# TSN, Translin, Sus scrofa

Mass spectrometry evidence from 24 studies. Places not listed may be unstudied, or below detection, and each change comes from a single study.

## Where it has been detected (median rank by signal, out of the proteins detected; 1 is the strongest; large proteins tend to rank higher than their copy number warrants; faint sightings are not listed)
* oocytes [#310 of 1700 (1 study)]
* stomach fundus [#460 of 2400 (1 study)]
* stomach pylorus [#660 of 3000 (1 study)]
* pancreatic ductal organoids [#1200 of 8300 (1 study)]
* pancreas [#1200 of 6500 (2 studies, 990 to 1300)]
* lung [#1000 of 4600 (1 study)]
* pituitary gland [#1300 of 6400 (1 study)]
* liver [#1300 of 5600 (1 study)]
* kidney [#1100 of 3300 (1 study)]
* lung [#1500 of 6100 (1 study)]
* duodenum [#1200 of 3500 (1 study)]
* skeletal muscle [#1200 of 3000 (1 study)]
* peripheral blood mononuclear cells [#1200 of 2800 (1 study)]
* ileum [#1200 of 3300 (1 study)]
* cerebral cortex [#1500 of 4600 (1 study)]
* endometrium [#1600 of 5100 (1 study)]
* jejunum (Sus scrofa domesticus with Porcine epidemic diarrhea virus) [#830 of 1300 (1 study)]
* jejunum [#860 of 1300 (1 study)]
* jejunum [#1500 of 3500 (1 study)]
* longissimus dorsi muscle [#1900 of 5100 (1 study)]
* caudate nucleus [#2000 of 5100 (1 study)]
* artery [#1300 of 2100 (1 study)]
* lung lower lobe [#1700 of 3200 (1 study)]
* distal colon [#1700 of 3200 (1 study)]
* IPEC-J2 cells (Sus scrofa with Salmonella enterica) [#1400 of 2100 (1 study)]
* airway leukocytes [#1500 of 2400 (1 study)]
* lung upper lobe [#1700 of 2900 (1 study)]
* breast [#1500 of 2200 (1 study)]
* heart left ventricle [#1900 of 3500 (1 study)]
* proximal colon [#1900 of 3500 (1 study)]
* anterior pituitary cells [#2800 of 6400 (1 study)]
* cecum [#2300 of 3500 (1 study)]
* right ventricle [#3100 of 5000 (1 study)]
* granulosa cells [#2900 of 4300 (1 study)]
* left atrium [#3400 of 5200 (1 study)]
* right atrium [#3500 of 5200 (1 study)]

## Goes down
* 6 months vs 0 months old, large-body Lijiang pigs, in longissimus dorsi muscle of large-body Lijiang pigs: 1.6x (n=3)
* 6 months vs 0 months old, small-body Lijiang pigs, in longissimus dorsi muscle of small-body Lijiang pigs: 1.8x (n=3)